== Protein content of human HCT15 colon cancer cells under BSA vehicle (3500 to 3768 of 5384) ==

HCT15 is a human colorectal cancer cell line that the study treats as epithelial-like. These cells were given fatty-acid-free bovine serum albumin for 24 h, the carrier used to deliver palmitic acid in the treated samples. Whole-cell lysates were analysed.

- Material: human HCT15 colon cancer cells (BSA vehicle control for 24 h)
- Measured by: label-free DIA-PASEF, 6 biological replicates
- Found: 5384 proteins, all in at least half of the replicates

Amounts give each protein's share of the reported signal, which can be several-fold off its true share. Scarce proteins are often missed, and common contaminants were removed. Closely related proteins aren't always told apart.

3500. PEX11B [O96011]: 29 ppm
3501. FBXO7 [Q9Y3I1]: 29 ppm
3502. HS2ST1 [Q7LGA3]: 29 ppm
3503. SKP2 [Q13309]: 29 ppm
3504. KIF22 [Q14807]: 29 ppm
3505. ABR [Q12979]: 29 ppm
3506. APOBEC3F [Q8IUX4]: 29 ppm
3507. REPS1 [Q96D71]: 29 ppm
3508. MT-ND5 [P03915]: 29 ppm
3509. MT-ND1 [P03886]: 29 ppm, seen in 5 of 6
3510. FAIM [Q9NVQ4]: 29 ppm
3511. OCRL [Q01968]: 29 ppm
3512. TTC17 [Q96AE7]: 29 ppm
3513. GLMN [Q92990]: 29 ppm
3514. CDH17 [Q12864]: 29 ppm
3515. APOL2 [Q9BQE5]: 29 ppm
3516. RBPJ [Q06330]: 29 ppm
3517. USE1 [Q9NZ43]: 29 ppm
3518. UTP3 [Q9NQZ2]: 29 ppm
3519. PCF11 [O94913]: 29 ppm
3520. MRPL40 [Q9NQ50]: 29 ppm
3521. WDR55 [Q9H6Y2]: 29 ppm
3522. PRORP [O15091]: 29 ppm
3523. MELK [Q14680]: 29 ppm
3524. IVNS1ABP [Q9Y6Y0]: 29 ppm
3525. PIAS2 [O75928]: 29 ppm
3526. PPIL2 [Q13356]: 29 ppm
3527. SPECC1L [Q69YQ0]: 29 ppm
3528. ATP6V0A1 [Q93050]: 29 ppm
3529. ALG9 [Q9H6U8]: 29 ppm
3530. AJUBA [Q96IF1]: 29 ppm
3531. RBM5 [P52756]: 29 ppm
3532. WLS [Q5T9L3]: 29 ppm
3533. RNF213 [Q63HN8]: 29 ppm
3534. PHF8 [Q9UPP1]: 29 ppm
3535. NAA35 [Q5VZE5]: 29 ppm
3536. UGT8 [Q16880]: 29 ppm
3537. SH3BGRL3 [Q9H299]: 29 ppm
3538. ITGB5 [P18084]: 29 ppm
3539. SF3B5 [Q9BWJ5]: 29 ppm
3540. ECE1 [P42892]: 29 ppm
3541. ATRX [P46100]: 28 ppm
3542. C3 [P01024]: 28 ppm
3543. TRIM21 [P19474]: 28 ppm
3544. ZC3H13 [Q5T200]: 28 ppm
3545. GOLGA2 [Q08379]: 28 ppm
3546. ACY1 [Q03154]: 28 ppm
3547. TRIM27 [P14373]: 28 ppm
3548. USP11 [P51784]: 28 ppm
3549. RAB22A [Q9UL26]: 28 ppm
3550. ERGIC3 [Q9Y282]: 28 ppm
3551. ALKBH5 [Q6P6C2]: 28 ppm
3552. STAM2 [O75886]: 28 ppm
3553. CLPTM1L [Q96KA5]: 28 ppm
3554. APOOL [Q6UXV4]: 28 ppm
3555. SNX17 [Q15036]: 28 ppm
3556. HAUS5 [O94927]: 28 ppm
3557. DDX55 [Q8NHQ9]: 28 ppm
3558. NECAP2 [Q9NVZ3]: 28 ppm
3559. ATAD3B [Q5T9A4]: 28 ppm
3560. PIP5K1A [Q99755]: 28 ppm
3561. NAA20 [P61599]: 28 ppm
3562. FAM83F [Q8NEG4]: 28 ppm
3563. RNF25 [Q96BH1]: 28 ppm
3564. SLC16A3 [O15427]: 28 ppm
3565. VPS53 [Q5VIR6]: 28 ppm
3566. PLSCR1 [O15162]: 28 ppm
3567. SLC1A4 [P43007]: 28 ppm
3568. DUSP23 [Q9BVJ7]: 28 ppm
3569. ARFGEF1 [Q9Y6D6]: 28 ppm
3570. KIAA2013 [Q8IYS2]: 28 ppm
3571. ACADS [P16219]: 28 ppm
3572. P4HTM [Q9NXG6]: 28 ppm
3573. ALDOC [P09972]: 28 ppm
3574. TMEM11 [P17152]: 28 ppm
3575. GALK2 [Q01415]: 28 ppm
3576. FYTTD1 [Q96QD9]: 28 ppm
3577. NEDD1 [Q8NHV4]: 28 ppm
3578. MARCKS [P29966]: 28 ppm
3579. GOLGA4 [Q13439]: 28 ppm
3580. POLRMT [O00411]: 28 ppm
3581. ERGIC1 [Q969X5]: 28 ppm
3582. CHD8 [Q9HCK8]: 28 ppm
3583. VPS51 [Q9UID3]: 28 ppm
3584. NRM [Q8IXM6]: 28 ppm
3585. NEDD8 [Q15843]: 28 ppm
3586. FOCAD [Q5VW36]: 28 ppm
3587. LPCAT4 [Q643R3]: 28 ppm
3588. MOCS3 [O95396]: 28 ppm
3589. ADGRE5 [P48960]: 28 ppm
3590. HMMR [O75330]: 28 ppm
3591. BCL2L15 [Q5TBC7]: 27 ppm
3592. SATB2 [Q9UPW6]: 27 ppm
3593. PTDSS1 [P48651]: 27 ppm
3594. PDCL3 [Q9H2J4]: 27 ppm
3595. HSD17B7 [P56937]: 27 ppm
3596. NSMCE3 [Q96MG7]: 27 ppm
3597. PRMT7 [Q9NVM4]: 27 ppm
3598. SMAD5 [Q99717]: 27 ppm
3599. FOXRED1 [Q96CU9]: 27 ppm
3600. CCNH [P51946]: 27 ppm
3601. PML [P29590]: 27 ppm, seen in 5 of 6
3602. WRAP53 [Q9BUR4]: 27 ppm
3603. MRPL23 [Q16540]: 27 ppm
3604. TOM1 [O60784]: 27 ppm
3605. PALS1 [Q8N3R9]: 27 ppm
3606. TAF7 [Q15545]: 27 ppm
3607. USP3 [Q9Y6I4]: 27 ppm
3608. CDK5 [Q00535]: 27 ppm
3609. GPR89A/GPR89B [B7ZAQ6]: 27 ppm
3610. NUCB1 [Q02818]: 27 ppm
3611. CUSTOS [Q96C57]: 27 ppm
3612. PRKAR1B [P31321]: 27 ppm
3613. NDUFA2 [O43678]: 27 ppm
3614. VPS35L [Q7Z3J2]: 27 ppm
3615. MED1 [Q15648]: 27 ppm
3616. MSTO1 [Q9BUK6]: 27 ppm
3617. IRF2BP2 [Q7Z5L9]: 27 ppm
3618. ACSS2 [Q9NR19]: 27 ppm
3619. RPS6KA3 [P51812]: 27 ppm
3620. NME3 [Q13232]: 27 ppm
3621. NSD2 [O96028]: 27 ppm
3622. SLC5A6 [Q9Y289]: 27 ppm
3623. SCFD2 [Q8WU76]: 27 ppm
3624. CNNM3 [Q8NE01]: 27 ppm
3625. GDPD3 [Q7L5L3]: 27 ppm
3626. CARMIL1 [Q5VZK9]: 27 ppm
3627. PAK1 [Q13153]: 27 ppm
3628. ZNF384 [Q8TF68]: 27 ppm
3629. SMARCA2 [P51531]: 27 ppm
3630. EGLN1 [Q9GZT9]: 27 ppm
3631. SENP3 [Q9H4L4]: 27 ppm
3632. PEA15 [Q15121]: 27 ppm
3633. SNRNP27 [Q8WVK2]: 27 ppm
3634. EXOC6 [Q8TAG9]: 27 ppm
3635. THBS1 [P07996]: 27 ppm
3636. VAC14 [Q08AM6]: 27 ppm
3637. C5orf22 [Q49AR2]: 27 ppm
3638. DBI [P07108]: 27 ppm
3639. NOL10 [Q9BSC4]: 27 ppm
3640. HERC4 [Q5GLZ8]: 27 ppm
3641. STX16 [O14662]: 27 ppm
3642. CDC42BPA [Q5VT25]: 27 ppm
3643. ASMTL [O95671]: 27 ppm
3644. NAP1L5 [Q96NT1]: 27 ppm, seen in 5 of 6
3645. DNAJB14 [Q8TBM8]: 27 ppm
3646. HOOK3 [Q86VS8]: 27 ppm
3647. PTRHD1 [Q6GMV3]: 27 ppm
3648. CCDC93 [Q567U6]: 27 ppm
3649. SMYD3 [Q9H7B4]: 27 ppm
3650. BRD2 [P25440]: 27 ppm
3651. POU2F1 [P14859]: 27 ppm
3652. KDSR [Q06136]: 27 ppm
3653. KLHL42 [Q9P2K6]: 27 ppm
3654. CHMP6 [Q96FZ7]: 27 ppm
3655. IBA57 [Q5T440]: 27 ppm
3656. MORC2 [Q9Y6X9]: 27 ppm
3657. PAWR [Q96IZ0]: 27 ppm
3658. SFT2D3 [Q587I9]: 27 ppm
3659. CST3 [P01034]: 27 ppm, seen in 5 of 6
3660. POGZ [Q7Z3K3]: 27 ppm
3661. MPHOSPH6 [Q99547]: 27 ppm, seen in 5 of 6
3662. MBNL2 [Q5VZF2]: 27 ppm
3663. DHX8 [Q14562]: 27 ppm
3664. ZBTB8OS [Q8IWT0]: 27 ppm, seen in 5 of 6
3665. LYRM4 [Q9HD34]: 26 ppm
3666. CHEK1 [O14757]: 26 ppm
3667. DDX31 [Q9H8H2]: 26 ppm
3668. SFSWAP [Q12872]: 26 ppm
3669. ARPIN [Q7Z6K5]: 26 ppm
3670. MAP7D1 [Q3KQU3]: 26 ppm, seen in 5 of 6
3671. AKAP8L [Q9ULX6]: 26 ppm
3672. TBCE [Q15813]: 26 ppm
3673. GLTP [Q9NZD2]: 26 ppm
3674. VRK2 [Q86Y07]: 26 ppm
3675. WDR70 [Q9NW82]: 26 ppm
3676. CAAP1 [Q9H8G2]: 26 ppm
3677. VTI1A [Q96AJ9]: 26 ppm, seen in 4 of 6
3678. PLCD3 [Q8N3E9]: 26 ppm
3679. ALDH1L1 [O75891]: 26 ppm
3680. SRP19 [P09132]: 26 ppm
3681. COG1 [Q8WTW3]: 26 ppm
3682. QSER1 [Q2KHR3]: 26 ppm
3683. PPIE [Q9UNP9]: 26 ppm
3684. BET1 [O15155]: 26 ppm
3685. AHCTF1 [Q8WYP5]: 26 ppm
3686. STX8 [Q9UNK0]: 26 ppm
3687. PDCD4 [Q53EL6]: 26 ppm
3688. VPS11 [Q9H270]: 26 ppm
3689. TOR1B [O14657]: 26 ppm
3690. POLR2D [O15514]: 26 ppm
3691. ALDH16A1 [Q8IZ83]: 26 ppm
3692. DCAF16 [Q9NXF7]: 26 ppm
3693. MAPKAPK2 [P49137]: 26 ppm
3694. RBMX2 [Q9Y388]: 26 ppm
3695. DECR2 [Q9NUI1]: 26 ppm
3696. VTI1B [Q9UEU0]: 26 ppm
3697. ATG16L1 [Q676U5]: 26 ppm
3698. SPC25 [Q9HBM1]: 26 ppm, seen in 5 of 6
3699. ANKLE2 [Q86XL3]: 26 ppm
3700. LAMTOR2 [Q9Y2Q5]: 26 ppm
3701. MTMR3 [Q13615]: 26 ppm
3702. EXOC3 [O60645]: 26 ppm
3703. MRPL35 [Q9NZE8]: 26 ppm
3704. SMARCD1 [Q96GM5]: 26 ppm
3705. GALNT2 [Q10471]: 26 ppm
3706. MAPRE2 [Q15555]: 26 ppm
3707. SFXN3 [Q9BWM7]: 26 ppm
3708. NMNAT1 [Q9HAN9]: 26 ppm
3709. YJU2 [Q9BW85]: 26 ppm
3710. ITM2B [Q9Y287]: 26 ppm
3711. NCKIPSD [Q9NZQ3]: 26 ppm
3712. MAPK8 [P45983]: 26 ppm
3713. SMG9 [Q9H0W8]: 26 ppm
3714. TTC9C [Q8N5M4]: 26 ppm
3715. DMAP1 [Q9NPF5]: 26 ppm
3716. PLPBP [O94903]: 26 ppm
3717. HMOX1 [P09601]: 26 ppm
3718. NDRG2 [Q9UN36]: 25 ppm
3719. TCF7L2 [Q9NQB0]: 25 ppm
3720. TFCP2 [Q12800]: 25 ppm
3721. MKLN1 [Q9UL63]: 25 ppm
3722. BCKDHA [P12694]: 25 ppm
3723. WDR13 [Q9H1Z4]: 25 ppm
3724. ALG6 [Q9Y672]: 25 ppm
3725. SLC38A2 [Q96QD8]: 25 ppm
3726. STK11IP [Q8N1F8]: 25 ppm
3727. DPCD [Q9BVM2]: 25 ppm
3728. PRXL2A [Q9BRX8]: 25 ppm
3729. USP24 [Q9UPU5]: 25 ppm
3730. VCPIP1 [Q96JH7]: 25 ppm
3731. ZWINT [O95229]: 25 ppm, seen in 5 of 6
3732. FHOD1 [Q9Y613]: 25 ppm
3733. DGKE [P52429]: 25 ppm
3734. TOLLIP [Q9H0E2]: 25 ppm
3735. NUDT9 [Q9BW91]: 25 ppm
3736. CWC15 [Q9P013]: 25 ppm
3737. PARG [Q86W56]: 25 ppm
3738. ARIH2 [O95376]: 25 ppm
3739. SH3PXD2B [A1X283]: 25 ppm
3740. HSDL1 [Q3SXM5]: 25 ppm
3741. PAXX [Q9BUH6]: 25 ppm
3742. BCKDK [O14874]: 25 ppm
3743. PATZ1 [Q9HBE1]: 25 ppm, seen in 5 of 6
3744. CNOT6 [Q9ULM6]: 25 ppm
3745. TEX30 [Q5JUR7]: 25 ppm
3746. PHLDB2 [Q86SQ0]: 25 ppm
3747. TTC5 [Q8N0Z6]: 25 ppm
3748. TMX4 [Q9H1E5]: 25 ppm
3749. FBXO4 [Q9UKT5]: 25 ppm
3750. TAF5 [Q15542]: 25 ppm
3751. PIGT [Q969N2]: 25 ppm
3752. GNPDA2 [Q8TDQ7]: 25 ppm
3753. CYTH1 [Q15438]: 25 ppm
3754. PKN1 [Q16512]: 25 ppm
3755. AGPAT2 [O15120]: 25 ppm
3756. RIDA [P52758]: 25 ppm
3757. GTSE1 [Q9NYZ3]: 25 ppm, seen in 5 of 6
3758. TRABD [Q9H4I3]: 25 ppm
3759. YIPF5 [Q969M3]: 25 ppm
3760. GRHL2 [Q6ISB3]: 25 ppm
3761. PIN1 [Q13526]: 25 ppm
3762. UBE2Q1 [Q7Z7E8]: 25 ppm
3763. NDUFAF7 [Q7L592]: 25 ppm
3764. DHX37 [Q8IY37]: 25 ppm
3765. NEPRO [Q6NW34]: 25 ppm
3766. FN3KRP [Q9HA64]: 25 ppm
3767. MALT1 [Q9UDY8]: 25 ppm
3768. EEFSEC [P57772]: 25 ppm